== Sema3e (Sema domain, immunoglobulin domain (Ig), short basic domain, secreted, (semaphorin) 3E), Cricetulus griseus ==

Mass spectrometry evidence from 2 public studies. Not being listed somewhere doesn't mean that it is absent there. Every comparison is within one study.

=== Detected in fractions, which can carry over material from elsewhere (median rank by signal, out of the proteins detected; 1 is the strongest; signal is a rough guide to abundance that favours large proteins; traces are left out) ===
- CHO-K1 cells, extracellular vesicles: no. 48 of 280 (1 study)
- CHO cells, culture medium: no. 250 of 1400 (1 study)

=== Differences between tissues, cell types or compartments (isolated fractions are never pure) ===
- small extracellular vesicles vs microvesicles, logarithmic phase [Cricetulus griseus CHO-K1 cells]: quantified only in EV log phase (n=2)
- small extracellular vesicles vs microvesicles, late death phase [Cricetulus griseus CHO-K1 cells]: quantified only in EV late death (n=2)